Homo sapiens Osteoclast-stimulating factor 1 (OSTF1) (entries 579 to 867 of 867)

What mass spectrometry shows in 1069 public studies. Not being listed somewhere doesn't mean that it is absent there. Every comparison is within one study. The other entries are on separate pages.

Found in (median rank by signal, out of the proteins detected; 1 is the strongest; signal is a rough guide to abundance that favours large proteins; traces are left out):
  CA1 region of hippocampus | rank 2800 of 5300 (1 study)
  frontal cortex | rank 2500 of 4100 (3 studies, 1100 to 3100)
  BLM cells | rank 3400 of 7700 (1 study)
  HaCaT cells (Homo sapiens with Human alphaherpesvirus 1) | rank 3000 of 5800 (1 study)
  ovarian clear cell carcinoma cells | rank 3100 of 6100 (1 study)
  prefrontal cortex | rank 3600 of 8500 (1 study)
  SW1990 cells | rank 3300 of 7000 (1 study)
  pluripotent stem cells | rank 3000 of 5600 (1 study)
  kidney organoids | rank 2300 of 3500 (1 study)
  WaGa cells (Homo sapiens with Merkel cell polyomavirus) | rank 2600 of 4200 (1 study)
  heart left ventricle | rank 3300 of 6800 (2 studies, 2500 to 4000)
  Huh7 cells (Homo sapiens with SARS coronavirus) | rank 3200 of 6500 (1 study)
  PEO1 cells | rank 3200 of 6300 (1 study)
  trophectoderm-like cells | rank 3700 of 8600 (1 study)
  HFFF-TERT fibroblasts (Homo sapiens with human cytomegalovirus) | rank 3100 of 5800 (1 study)
  iPSC-derived astrocytes | rank 3400 of 6900 (2 studies, 3000 to 3700)
  temporal artery | rank 2600 of 4200 (1 study)
  HBEC3-KT cells | rank 2800 of 4600 (1 study)
  NALM-6 cells | rank 3700 of 8100 (1 study)
  MKL-1 cells (Homo sapiens with Merkel cell polyomavirus) | rank 2500 of 3900 (1 study)
  left ventricle | rank 2900 of 5000 (5 studies, 2100 to 3000)
  HEK293 Flp-In cells | rank 3800 of 8400 (1 study)
  naive pluripotent stem cells | rank 2700 of 4300 (1 study)
  Huh7 cells | rank 3600 of 7800 (6 studies, 980 to 4800)
  right atrial appendage | rank 2600 of 3900 (1 study)
  iPSC-derived retinal pigment epithelium | rank 3600 of 7600 (1 study)
  SCC13 cells | rank 2700 of 4400 (1 study)
  glioma stem cells | rank 3800 of 8500 (2 studies, 3700 to 4000)
  induced pluripotent stem cells | rank 3700 of 7700 (10 studies, middle half 2900 to 4100)
  mesangial cells | rank 3500 of 6800 (1 study)
  HSMM-C3 cells | rank 2700 of 4100 (1 study)
  hippocampus | rank 2700 of 4200 (3 studies, 2100 to 2800)
  TEX cells | rank 3500 of 6800 (1 study)
  tumor | rank 3400 of 6200 (1 study)
  renal proximal tubular epithelial cells (Homo sapiens with BK polyomavirus) | rank 3700 of 7500 (1 study)
  Capan-2 cells | rank 3000 of 4900 (1 study)
  aortic valve | rank 2700 of 3800 (1 study)
  HFFF-TERT fibroblasts (Homo sapiens with Human betaherpesvirus 5) | rank 3600 of 7000 (2 studies, 3300 to 3900)
  cortical organoids | rank 3400 of 6100 (1 study)
  bladder cancer cell lines | rank 3000 of 4900 (1 study)
  SU.86.86 cells | rank 3900 of 7900 (1 study)
  ERα-CALUX cells | rank 3000 of 4700 (1 study)
  renal proximal tubular epithelial cells | rank 3800 of 7500 (1 study)
  HK-2 cells (Homo sapiens with Severe acute respiratory syndrome coronavirus 2) | rank 2900 of 4300 (1 study)
  DKFZ-BT66 cells | rank 3300 of 5700 (1 study)
  H4 cells | rank 3100 of 5100 (1 study)
  VCaP cells | rank 3500 of 6300 (2 studies, 2500 to 4500)
  Caco-2 cells | rank 3800 of 7400 (1 study)
  pancreatic stellate cells | rank 2900 of 4200 (1 study)
  skin tumor | rank 3600 of 6500 (1 study)
  pancreatic cancer cells | rank 3800 of 7000 (2 studies, 2500 to 5100)
  K029A cells | rank 3700 of 6600 (1 study)
  embryonic stem cells | rank 4100 of 8100 (4 studies, 2100 to 6300)
  giant cell tumor of bone cells | rank 3800 of 7000 (1 study)
  HCCLM3 cells | rank 3500 of 5800 (1 study)
  Ewing sarcoma cells | rank 3900 of 7300 (1 study)
  NT2-D1 cells | rank 3200 of 4800 (1 study)
  MEL202 R625G-DEG cells | rank 4100 of 7900 (1 study)
  HPNE cells | rank 3300 of 4900 (1 study)
  TT cells | rank 4300 of 8100 (1 study)
  Caco-2 cells (Homo sapiens with Severe acute respiratory syndrome coronavirus 2) | rank 4100 of 7400 (1 study)
  OV231 cells | rank 4100 of 7200 (1 study)
  anterior lens capsule | rank 3600 of 5500 (1 study)
  Huh7 cells (Homo sapiens with MERS coronavirus) | rank 4000 of 6900 (1 study)
  patient-derived tumoroids | rank 4000 of 6600 (1 study)
  iPSC-derived neurons | rank 4200 of 6800 (4 studies, 2600 to 5700)
  embryoid bodies | rank 4400 of 7200 (1 study)
  retinal pigment epithelium | rank 4300 of 7100 (1 study)
  mammary xenograft tumor (Homo sapiens with Mus musculus) | rank 4700 of 8300 (1 study)
  tumor pericytes | rank 3900 of 5600 (1 study)
  QBI-293 cells | rank 4400 of 7000 (1 study)
  LNCaP AI cells | rank 4300 of 6700 (1 study)
  Hep3B2.1-7 cells | rank 4300 of 6600 (1 study)
  NCI-H2030 cells | rank 4200 of 6200 (1 study)
  SNU-423 cells | rank 4400 of 6600 (1 study)
  valve interstitial cells | rank 4800 of 7600 (1 study)
  SK-N-BE(2) cells | rank 5200 of 7600 (1 study)
  Flp-In T-REx 293 cells | rank 5500 of 8300 (1 study)
  MIA PaCa-2 cells | rank 5800 of 8600 (1 study)

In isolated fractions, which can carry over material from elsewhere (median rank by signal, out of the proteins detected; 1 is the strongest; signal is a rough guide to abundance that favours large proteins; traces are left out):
  monocyte-derived macrophages, culture medium | rank 120 of 930 (1 study)
  neutrophils, cytosol | rank 120 of 980 (2 studies, 99 to 150)
  salivary pellicle, 3-min pellicle | rank 120 of 470 (1 study)
  PLB-985 cells, extracellular vesicles | rank 310 of 1500 (1 study)
  LS1034 cells, culture medium | rank 610 of 5700 (1 study)
  PLB-985 cells, extracellular vesicles (Homo sapiens with Aspergillus fumigatus) | rank 330 of 1500 (1 study)
  DOK cells, migrasomes | rank 400 of 2300 (1 study)
  brain white matter, myelin | rank 580 of 4600 (1 study)
  THP-1 cells, culture medium | rank 410 of 2000 (1 study)
  HIPEC cells, extracellular vesicles (Homo sapiens with Human betaherpesvirus 5) | rank 460 of 2300 (1 study)
  blood, depleted of abundant proteins | rank 320 of 1100 (1 study)
  circulating angiogenic cells, culture medium | rank 330 of 1100 (1 study)
  naive pluripotent stem cells, chromatin | rank 830 of 5600 (1 study)
  engineered vascular tissue, soluble extract | rank 1000 of 8100 (1 study)
  JEG-3 cells, extracellular vesicles (Homo sapiens with Zika virus) | rank 460 of 1600 (1 study)
  seminal plasma, extracellular vesicles | rank 570 of 2200 (1 study)
  16HBE14o- cells, microvesicles | rank 770 of 3800 (1 study)
  MCF10A cells, extracellular vesicles | rank 590 of 2100 (1 study)
  brain, sarkosyl-insoluble fraction | rank 660 of 2500 (1 study)
  apoptotic bodies, extracellular vesicles | rank 660 of 2200 (1 study)
  Jurkat cells, extracellular vesicles | rank 920 of 4100 (2 studies, 660 to 1200)
  IMR-90 cells, insoluble fraction | rank 1300 of 7300 (1 study)
  ascites, extracellular vesicles | rank 830 of 2900 (1 study)
  iPSC-derived astrocytes, extracellular vesicles | rank 1000 of 3600 (1 study)
  SU-DHL-5 cells, chromatin | rank 1000 of 3400 (1 study)
  fibroblasts, cytosol (Homo sapiens with Murine respirovirus) | rank 1400 of 5900 (1 study)
  SW480 cells, culture medium | rank 1300 of 5100 (1 study)
  engineered vascular tissue, ECM-enriched extract (guanidine) | rank 1600 of 7800 (1 study)
  16HBE14o- cells, microvesicles (Homo sapiens with Mycobacteroides abscessus) | rank 1300 of 4500 (1 study)
  fibroblasts, cytosol | rank 1500 of 6100 (1 study)
  angular gyrus, sarkosyl-insoluble fraction | rank 1900 of 7500 (1 study)
  IMR-90 cells, soluble fraction | rank 1900 of 7100 (1 study)

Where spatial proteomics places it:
  cytosol | U2OS cells, NCI-H1975 cells, HFFF2 cells, HEK293 cells, SGBS adipocytes, SGBS preadipocytes, iNeurons, HaCaT cells, iPSC-CMs, CFBE41o- cells
  cytoplasm | MRC-5 cells, fibroblasts, liver

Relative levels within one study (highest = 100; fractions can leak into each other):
  haematopoietic and lymphoid cancer cell lines 100, urinary tract cancer cells 37, large intestine cancer cell lines 36, pleura cancer cell lines 35, down to biliary tract cancer cell lines 10
  T47D cells 100, BT-20 cells 84, SUM149PT cells 78, HCC38 cells 68, down to CAL-51 cells 33
  HCC1937 cells 100, SUM185PE cells 47, MDA-MB-468 cells 45, HCC2157 cells 39, down to BT-549 cells 24
  Kupffer cells 100, liver sinusoidal endothelial cells 23, hepatic stellate cells 19, hepatocytes 4
  foreskin fibroblasts 100, induced pluripotent stem cells 47, embryoid bodies 39
  HT-29 cells 100, induced pluripotent stem cells 18, RKO cells 14
  foreskin fibroblasts 100, embryonic stem cells 53, embryoid bodies 51
  MM1 cells 100, Mono-Mac-6 cells 93, MM6 cells 85, OCI-AML2 cells 78, down to KG-1a cells 23
  TALL-104 cells 100, CCRF-CEM cells 62, Kasumi-10 cells 54, COG-LL-317 cells 47, down to 697 cells 16
  COR-L24 cells 100, KYSE-270 cells 70, SU.86.86 cells 58, TT cells 46
  foreskin fibroblasts 100, embryonic stem cells 48, 2102Ep cells 44
  HUVEC 100, iPSC-derived endothelial cells 58, induced pluripotent stem cells 9
  fractions of trophectoderm stem cells: extracellular vesicles 100, whole 50
  CAL-33 cells 100, Jurkat cells 99, HEK293T cells 37, SK-N-AS cells 30
  stromal vascular fraction 100, white adipose tissue 36, adipocytes 33
  RPE1 cells 100, HEK293T cells 73, HCT116 cells 56, U2OS cells 56
  SNU-387 cells 100, Huh7 cells 54, Hep3B cells 53, HLE cells 46, down to HLF cells 24
  Jurkat cells 100, NCI-H1975 cells 92, SK-MEL-2 cells 74, LPS141 cells 67, down to BLM cells 27
  Panc 10.05 cells 100, HPAC cells 59, AsPC-1 cells 26, SW1990 cells 24, down to MIA PaCa-2 cells 5
  SNU-387 cells 100, Huh7 cells 54, Hep3B cells 54, PH5CH-LTm cells 49, down to HLF cells 24
  SK-OV-3 cells 100, JHOC-5 cells 77, ES-2 cells 76, KURAMOCHI cells 51, down to A2780 cells 13
  NOMO-1 cells 100, MOLM-16 cells 90, K562 cells 42
  fractions of aorta: anion exchange early peak 100, anion exchange late peak 23, whole extract 9
  fractions of MDA-MB-231 cells: large extracellular vesicles 100, motile vesicles 41, small extracellular vesicles 33, blebbisomes 23

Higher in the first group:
  primary human brain astrocytes cultured from healthy cortical tissue; SARS-CoV-2 infection vs mock: 1.3-fold (n=3)
  chromatin fraction of human BLaER1 cells; 24 h after induction vs uninduced, both DMSO vehicle: 2.5-fold (n=3)
  large extracellular vesicles isolated from blood plasma of healthy adults; 7 days storage vs immediate processing, citrate tube: 6.4-fold (n=3)
  human Calu-3 cells; SARS-CoV-2 infection (24 h) vs mock: 2-fold (n=3)
  engineered cardiac microtissues from human embryonic stem cell-derived cardiomyocytes and fibroblasts; hESC-macrophage engraftment vs no macrophages, day 3: 2.1-fold (n=7)
  engineered cardiac microtissues from human embryonic stem cell-derived cardiomyocytes and fibroblasts; hESC-macrophage engraftment vs no macrophages, day 14: 1.6-fold (n=9)
  chronically stimulated human primary CD8+ T cells expanded in culture; TWS119 (7 µmol/L) vs DMSO: 2.6-fold (n=3)
  differentiated epithelial cells of human colon organoids grown in vitro vs stem cells of human colon organoids grown in vitro; differentiated cells vs stem cells: 1.8-fold (n=3)
  embryoid bodies differentiated from human HS980 embryonic stem cells vs human HS980 embryonic stem cells; embryoid body differentiation vs undifferentiated stem cells: 1.6-fold (n=3)
  human HCT116 colorectal cancer cells; BRG1 knockout after 8 months vs early time point: 1.4-fold (n=2)
  human HDMB03 Group 3 medulloblastoma cells; SMARCA4 knockdown vs control: 2.1-fold (n=4)
  CD34-positive hematopoietic stem cells from mobilized peripheral blood of healthy donors, expanded in vitro; 14 days on 3D PDMS scaffolds vs day 0: 1.6-fold (n=4)
  human induced pluripotent stem cells undergoing hepatogenic differentiation; day 12 of hepatogenic differentiation vs day 0 undifferentiated: 1.8-fold (n=4)
  human induced pluripotent stem cells undergoing hepatogenic differentiation; day 12 of HC3X differentiation vs day 0 undifferentiated: 1.9-fold (n=4)
  human induced pluripotent stem cells undergoing hepatogenic differentiation; day 20 of HC3X differentiation vs day 0 undifferentiated: 2.2-fold (n=4)
  human HL-60 acute myeloid leukemia cells; venetoclax-azacitidine resistant subline vs parental: 1.6-fold (n=4)
  human HT-1080 cells; PSTK knockout vs wild type: 1.8-fold (n=5)
  human HT-1080 cells; PSTK knockout vs wild type, both treated with BSO: 1.9-fold (n=5)
  secretome (conditioned medium) of human Huh-7 cells; 5 uM alpha-amanitin (24 h) vs DMSO control: 1.4-fold (n=2)
  H9 human embryonic stem cells differentiating into induced neurons by NGN2 induction; day 1 vs day 0 of neuronal differentiation: 1.4-fold (n=2)
  H9 human embryonic stem cells differentiating into induced neurons by NGN2 induction; day 2 vs day 0 of neuronal differentiation: 1.4-fold (n=2)
  human iPSC-derived cells carrying doxycycline-inducible NGN2, cultured feeder-free; day 7 of neuronal induction vs undifferentiated iPSCs: 2.2-fold (n=3)
  infrarenal abdominal aorta tissue from human adults; aneurysm tissue without thrombus vs control aorta: 2.1-fold (n=5)
  human iPSC-derived endothelial cells vs human induced pluripotent stem cells; iPSC-derived endothelial cells (day 21) vs undifferentiated iPSCs: 6.5-fold (n=3)
  human induced pluripotent stem cells differentiated into keratinocytes in culture; day 17 of differentiation vs day 0: 3.2-fold (n=5)
  human iPSC-derived (KOLF2.1J) neurons differentiated for 21 days; HSV-1 (MOI 1, 5 days) vs mock infection: 1.6-fold (n=3)
  human Ff-I01 iPSCs differentiated into hepatocyte-like cells in 2D culture; day 4 of differentiation vs day 0 iPSCs: 2.3-fold (n=2)
  human Ff-I01 iPSCs differentiated into hepatocyte-like cells in 2D culture; day 21 of differentiation vs day 0 iPSCs: 2.5-fold (n=3)
  human LUHMES cells differentiated towards neurons in culture; day 15 of differentiation vs day 0, wild type: 4-fold (n=3)
  human MDA-MB-231 breast cancer cells; palbociclib (7 days) vs DMSO, in serum-containing medium: 1.6-fold (n=2)
  human MDA-MB-231 breast cancer cells; palbociclib (7 days) vs DMSO, serum-free medium for the last 24 h: 1.6-fold (n=3)
  serum-free culture medium of human MDA-MB-231 breast cancer cells; palbociclib (7 days) vs DMSO: 1.5-fold (n=3)
  human MO3.13 oligodendroglial cell line; PMA (96 h) vs untreated: 1.9-fold (n=3)
  human PANC-1 pancreatic cancer cells; RMC-7977 (168 h) vs DMSO: 1.7-fold (n=3)
  formalin-fixed paraffin-embedded pancreas tissue from people; acinar cell carcinoma vs normal: 2.7-fold (n=9)
  formalin-fixed paraffin-embedded pancreas tissue from people; pancreatoblastoma vs normal: 3-fold (n=9)
  formalin-fixed paraffin-embedded pancreas tissue from people; pancreatic ductal adenocarcinoma vs normal: 5.1-fold (n=9)
  pancreatic cells differentiated in vitro from human embryonic stem cell line HUES8; day 59 duct-like organoids vs day 13 pancreatic progenitors: 1.8-fold (n=3)
  human POE Ewing sarcoma cells with doxycycline-inducible EWSR1-FLI1 shRNA; doxycycline-induced EWSR1-FLI1 knockdown vs untreated: 1.5-fold (n=3)
  human RD-ES Ewing sarcoma cells with doxycycline-inducible EWSR1-FLI1 shRNA; doxycycline-induced EWSR1-FLI1 knockdown vs untreated: 2.3-fold (n=3)
  human RPE1 cells arrested in G1 with palbociclib; palbociclib alone (enlarged) vs palbociclib plus Torin1 for 6 days: 1.7-fold (n=3)
  human RPE1 cells arrested in G1 with palbociclib; enlarged cells vs contact-inhibited cells, both in palbociclib for 6 days: 1.4-fold (n=3)
  human RPTEC/TERT1 renal proximal tubular epithelial cells; FLCN knockout vs FLCN wild-type: 1.7-fold (n=3)
  in vitro differentiated human SGBS adipocytes; 10 µM TBBPS vs DMSO (8 days): 2-fold (n=4)
  human SH-SY5Y neuroblastoma cells; FT671 vs DMSO, undifferentiated: quantified only in Undiff FT671 (n=3)
  human SK-ES-1 Ewing sarcoma cells with doxycycline-inducible EWSR1-FLI1 shRNA; doxycycline-induced EWSR1-FLI1 knockdown vs untreated: 1.5-fold (n=3)
  full-thickness skin biopsies from leg wounds of healthy older adults; 7 days after wounding vs 1 day after wounding: 1.5-fold (n=14)
  sonicate fluid from arthroplasty components removed at revision surgery from people; periprosthetic joint infection vs non-infectious arthroplasty failure: 1.8-fold (n=24)
  human SUM159 breast cancer cells; MZ1-resistant vs parental: 2-fold (n=4)
  intact dorsal forebrain-enriched telencephalic organoids grown from human H9 embryonic stem cells; day 90 vs day 60: 1.3-fold (n=3)
  human naive pluripotent stem cells differentiated in 2D culture toward trophectoderm; 2% DMSO vs N2B27 medium without DMSO: 1.6-fold
  tissue-engineered human veins; reconditioning with whole blood vs decellularized: 1.6-fold (n=15)
  human WERI-RB1 retinoblastoma cells; etoposide-resistant WERI-ETOR vs parental WERI-RB1: 1.6-fold (n=5)

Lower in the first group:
  human 22Rv1 prostate cancer cells vs human RWPE-1 benign prostate epithelial cells; 22Rv1 prostate cancer cells vs benign RWPE-1 cells, both in MEM: 4.7-fold (n=3)
  primary B cells isolated from human peripheral blood and cultured; EBV infection (2 days) vs uninfected: 1.6-fold (n=3)
  primary B cells isolated from human peripheral blood and cultured; EBV infection (4 days) vs uninfected: 1.7-fold (n=3)
  primary B cells isolated from human peripheral blood and cultured; EBV infection (7 days) vs uninfected: 1.6-fold (n=3)
  primary B cells isolated from human peripheral blood and cultured; EBV infection (14 days) vs uninfected: 1.6-fold (n=3)
  primary B cells isolated from human peripheral blood and cultured; EBV infection (28 days) vs uninfected: 1.6-fold (n=3)
  sorted CD14++CD16- classical blood monocytes of adults; ARDS vs healthy control: 2.1-fold (n=4)
  human CD4+ T cells isolated from blood and cultured in vitro; iTreg vs Th0 polarization, both at 5 days: 1.4-fold (n=3)
  10-week cortical organoids differentiated from human induced pluripotent stem cells vs human induced pluripotent stem cells (UCLiOO017-A-1 line); cortical organoids (IDMA medium) vs undifferentiated iPSCs: 1.7-fold (n=3)
  normal human dermal fibroblasts cultured in vitro; conversion into adipocyte-like cells vs non-converted fibroblasts: 2.1-fold (n=6)
  adipocytes differentiated in culture from stromal vascular fraction cells of human subcutaneous adipose tissue; rosiglitazone vs solvent control: 1.5-fold (n=7)
  esophageal biopsies from humans; Barrett's esophagus vs normal esophagus: 2.8-fold (n=5)
  laser-microdissected epithelial cells from human fallopian tube lesions and high-grade serous carcinoma; STIL vs FOXJ1-negative epithelium: 1.8-fold (n=8)
  laser-microdissected epithelial cells from human fallopian tube lesions and high-grade serous carcinoma; invasive carcinoma vs FOXJ1-negative epithelium: 1.8-fold (n=6)
  human HEK cells with inducible His-tagged SPG7; doxycycline-induced SPG7 E409Q vs uninduced (DMSO): 1.8-fold (n=5)
  human HFFF-TERT fibroblasts; MG132 (from 2 h after infection) vs no MG132, in vaccinia virus infection at 12 h: 1.4-fold (n=3)
  human HT-1080 fibrosarcoma cells; miR-940 overexpression vs control pre-miR transfection: 1.5-fold (n=4)
  H9 human embryonic stem cells differentiating into induced neurons by NGN2 induction; day 6 vs day 0 of neuronal differentiation: 1.4-fold (n=2)
  human induced pluripotent stem cells 201B7 vs human dermal fibroblasts HDF1388 in culture; iPSC 201B7 vs parental dermal fibroblasts: 3.5-fold (n=3)
  human KOLF2.1J iPSCs differentiated into neurons in culture; day 21 of neuronal differentiation vs undifferentiated iPSCs: 2.1-fold (n=5)
  human K029A melanoma cells; chronic BRAF-inhibitor resistant vs parental, both DMSO-treated: 1.4-fold (n=3)
  human K562 chronic myeloid leukemia cells and their imatinib-resistant derivative ImR; imatinib-resistant ImR vs parental K562, both drug-free: 1.8-fold (n=4)
  immortalized human KM155C25 skeletal muscle satellite cells; differentiation day 1 (24 h) vs proliferating myoblasts (day -1): 1.3-fold (n=3)
  immortalized human KM155C25 skeletal muscle satellite cells; differentiation day 2 (48 h) vs proliferating myoblasts (day -1): 1.6-fold (n=3)
  immortalized human KM155C25 skeletal muscle satellite cells; differentiation day 3 (72 h) vs proliferating myoblasts (day -1): 2-fold (n=3)
  immortalized human KM155C25 skeletal muscle satellite cells; differentiation day 4 (96 h) vs proliferating myoblasts (day -1): 2.2-fold (n=3)
  fresh-frozen tumour tissue from patients with liver or bile duct cancers; hepatocellular carcinoma vs intrahepatic cholangiocarcinoma on normal liver: 3-fold (n=6)
  human LNCaP prostate cancer cells vs human RWPE-1 benign prostate epithelial cells; LNCaP prostate cancer cells vs benign RWPE-1 cells, both in MEM: 2.8-fold (n=3)
  human MCF7 breast cancer cells; co-culture with MDA-MB-231 cells (24 h, Transwell) vs culture alone: 1.4-fold (n=3)
  human MCF-7 breast cancer cells FACS-sorted from 3D spheroids; co-culture with neural progenitor cells vs spheroids alone: 1.4-fold (n=4)
  human MCF7 breast cancer cells; tamoxifen-resistant (TAMR) vs parental, both serum-starved and unstimulated: 1.6-fold (n=3)
  human MCF7 breast cancer cells; tamoxifen-resistant (TAMR) cells with 4-hydroxytamoxifen vs parental cells in normal medium: 1.6-fold (n=3)
  primary human myotubes differentiated in culture from skeletal muscle myoblasts in serum-free medium; day 10 vs day 1 of differentiation, with IGF1: 1.7-fold (n=4)
  chromatin-enriched fraction of human H9 naive pluripotent stem cells; DNMT3L knockout vs wild type: 1.7-fold (n=3)
  human PC3 prostate cancer cells vs human RWPE-1 benign prostate epithelial cells; PC3 prostate cancer cells vs benign RWPE-1 cells, both in MEM: 3.5-fold (n=3)
  human pluripotent stem cells differentiating into cerebral organoids; 4 days vs 0 min of differentiation: 1.9-fold (n=4)
  human pluripotent stem cells differentiating into cerebral organoids; 8 days vs 0 min of differentiation: 2-fold (n=4)
  in vitro stimulated primary human T cells; chronic vs acute stimulation at day 6: 2.4-fold (n=3)
  in vitro stimulated primary human T cells; chronic vs acute stimulation at day 8: 3.6-fold (n=3)

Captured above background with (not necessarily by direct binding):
  streptavidin pull-downs of biotinylated proteins from human A375 melanoma cells expressing TurboID-HMGB2 vs streptavidin pull-downs of biotinylated proteins from human A375 melanoma cells expressing nuclear-localized TurboID; TurboID-HMGB2 pull-down vs nuclear-localized TurboID control: 2.1-fold (n=3)
  human cerebrospinal fluid peptides in the flow-through of mixed-mode anion exchange glycopeptide enrichment; nanoparticle set B enrichment vs no nanoparticles: 4.9-fold (n=2)
  streptavidin pull-downs of biotinylated proteins from human HEK293T cells; APEX2-HspB2 with equimolar HspB3 vs APEX2-NLS control: 2.7-fold (n=2)
  RIME pull-downs from human MCF-7 cells; TRIM24 pull-down vs IgG: quantified only in MCF-7 TRIM24 (n=4)

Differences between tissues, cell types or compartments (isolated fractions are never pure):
  Homo sapiens; embryonal carcinoma cells vs foreskin fibroblasts: 2.1-fold lower (n=3)
  Homo sapiens; primary adipocytes vs stromal vascular fraction: 3-fold lower (n=7)
  guanidine-HCl extracts of thoracic aortic aneurysm tissue from patients; anion exchange early peak vs protein extract: 11-fold higher (n=3)
  guanidine-HCl extracts of thoracic aortic aneurysm tissue from patients; anion exchange late peak vs early peak: 4-fold lower (n=3)
  archival FFPE triple-negative breast cancer tissue, laser-microdissected cellular neighborhoods; immune-enriched vs tumor-enriched cellular neighborhood: 3.2-fold higher (n=4)
  FACS-sorted T cell populations from peripheral blood of healthy adult volunteers; MAIT cells vs non-MAIT CD3+ T cells: 2.4-fold higher (n=3)
  FACS-sorted T cell populations from peripheral blood of healthy adult volunteers; MAIT cells vs non-MAIT CD8+ T cells: 2-fold higher (n=3)
  Homo sapiens CD4+ T cells; nucleus vs cytosol, resting cells: 2.9-fold lower (n=3)
  Homo sapiens CD4+ T cells; membrane/organelle fraction vs cytosol, resting cells: 3.4-fold lower (n=3)
  cortical brain tissue of healthy adult humans; isolated cerebral vessels vs bulk cortical tissue: 3.4-fold lower (n=4)
  Homo sapiens; embryonic stem cells vs foreskin fibroblasts: 2-fold lower (n=3)
  Homo sapiens; fibroblasts vs iPSCs: 1.7-fold higher (n=3)
  Homo sapiens; foreskin fibroblasts vs H9 embryonic stem cells: 1.8-fold higher (n=3)
  Homo sapiens; foreskin fibroblasts vs HS980 embryonic stem cells: 1.3-fold higher (n=3)
  Homo sapiens plasma membrane; HBMEC/ciB vs hCMEC/D3 plasma membrane: 2.1-fold higher (n=3)
  Homo sapiens HEK293F cells; nuclear fraction vs cytoplasmic fraction: 3.7-fold lower (n=4)
  Homo sapiens; hepatic stellate cells vs hepatocytes: 5.7-fold higher (n=3)
  Homo sapiens; HepG2 cells vs PH5CH hepatocytes: 1.6-fold lower (n=3)
  Homo sapiens; HT-29 cells vs iPSCs: 5.2-fold higher (n=3)
  Homo sapiens; HUVECs vs iPSCs: 11-fold higher (n=3)
  Homo sapiens iPSC-derived cortical neurons; neurites vs somata, wild-type ZNF804A: 2.1-fold higher (n=5)
  extracellular vesicles from conditioned medium of human Jurkat cells; 100,000 g pellet vs 10,000 g pellet: 2.4-fold higher (n=3)
  Homo sapiens; KURAMOCHI vs OVSAHO cells: 1.5-fold higher (n=6)
  Homo sapiens; liver sinusoidal endothelial cells vs hepatocytes: 6.1-fold higher (n=3)
  Homo sapiens; low-density vs normal-density neutrophils, both from G-CSF-treated donors: 2.1-fold lower (n=6)
  Homo sapiens; monocytes vs CD8+ T cells: 2-fold higher (n=4)
  Homo sapiens; PC3 vs 22RV1 cells, both vehicle controls in full medium: 3-fold lower (n=2)
  Homo sapiens; skull vs pelvis: 1.7-fold lower (n=15)
  Homo sapiens; skull vs vertebra: 1.7-fold lower (n=15)
  human SW620 colorectal cancer cells; small extracellular vesicles vs cell lysate: quantified only in SW620 sEV (n=3)
  human SW620 colorectal cancer cells; large extracellular vesicles vs cell lysate: quantified only in SW620 lEV (n=3)
  Homo sapiens trophectoderm stem cells; extracellular vesicles vs whole cell lysate: 2.2-fold higher (n=6)
  Homo sapiens; whole adipose tissue vs stromal vascular fraction: 2.5-fold lower (n=7)

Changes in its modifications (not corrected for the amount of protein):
  S187 phosphorylation (Q92882): human BL-2 Burkitt lymphoma cells; 30 min anti-IgM stimulation vs unstimulated, both with DMSO solvent: 1.7-fold higher (n=2)
  S187 phosphorylation (Q92882): human cardiac myocytes (HCM) in culture; 10% serum (10 min) vs untreated: 1.7-fold lower (n=4)
  S202 phosphorylation (Q92882): washed blood platelets from healthy adult volunteers; CRP-XL (10 µg/ml, 5 min) vs resting: 2.9-fold higher (n=5)
  S202 phosphorylation (Q92882): differentiated human SGBS adipocytes at day 12 vs human SGBS preadipocytes; differentiated adipocytes (solvent) vs preadipocytes: 6.7-fold lower (n=4)
  S202 phosphorylation (Q92882): human U937 cells (control clones); TNF plus Smac mimetic plus IDN-6556 vs TNF plus Smac mimetic (3 h): 3.5-fold lower (n=7)
  S213 phosphorylation (Q92882): human 59M ovarian cancer cells; CT45 siRNA vs control siRNA, carboplatin: 1.6-fold lower (n=4)
  S213 phosphorylation (Q92882): human BL-2 Burkitt lymphoma cells; 30 min anti-IgM stimulation vs unstimulated, both with DMSO solvent: 2.1-fold lower (n=2)
  S213 phosphorylation (Q92882): washed blood platelets from healthy adult volunteers; CRP-XL (10 µg/ml, 5 min) vs resting: 1.7-fold lower (n=5)
  S213 phosphorylation (Q92882): human NCI-H358 lung cancer cells; MRTX1257 (24 h) vs DMSO: 1.9-fold higher (n=4)
  S213 phosphorylation (Q92882): human HMEC-1 microvascular endothelial cells; cardiac progenitor cell EVs (30 min) vs PBS: 2.8-fold lower (n=3)
  S213 phosphorylation (Q92882): human Jurkat T cells; activation for 15 min vs unstimulated: 2-fold lower (n=3)
  S213 phosphorylation (Q92882): human Jurkat T cells; activation for 18 h vs unstimulated: 1.7-fold lower (n=3)
  S213 phosphorylation (Q92882): human MCF7 breast cancer cells; EGF 5 nM (10 min) vs unstimulated in LTED cells: 5.2-fold lower (n=3)
  S213 phosphorylation (Q92882): human MCF7 breast cancer cells; EGF 5 nM (10 min) vs unstimulated in TAMR cells: 5.2-fold lower (n=3)
  S213 phosphorylation (Q92882): human RPE-1 retinal pigment epithelial cells; kinase-dead DYRK1A(K188R)-SFB vs wild-type DYRK1A-SFB overexpression: 1.7-fold lower (n=4)
  S213 phosphorylation (Q92882): differentiated human SGBS adipocytes at day 12; 2 µM rosiglitazone vs solvent control: 17-fold higher (n=4)
  S213 phosphorylation (Q92882): human skin-derived mast cells cultured from skin; SCF (8 min) vs untreated: 2-fold lower (n=3)
  S213 phosphorylation (Q92882): human skin-derived mast cells cultured from skin; SCF (30 min) vs untreated: 4.6-fold lower (n=3)
  S213 phosphorylation (Q92882): human skin-derived mast cells cultured from foreskin tissue; SCF (8 min) vs untreated: 2-fold lower (n=3)
  S213 phosphorylation (Q92882): human skin-derived mast cells cultured from foreskin tissue; SCF (30 min) vs untreated: 4.6-fold lower (n=3)
  S213 phosphorylation (Q92882): human SW837 colorectal cancer cells; MRTX1257 (24 h) vs DMSO: 1.4-fold higher (n=4)
  S213 phosphorylation (Q92882): human T24 bladder cancer cells; hypoxia and glucose deprivation vs normoxia and glucose-replete: 3.3-fold higher (n=3)
  S213 phosphorylation (Q92882): human WM239a melanoma cells stably expressing BRAF V600E; trametinib (1 µM, 2 h) vs DMSO: 7.5-fold higher (n=4)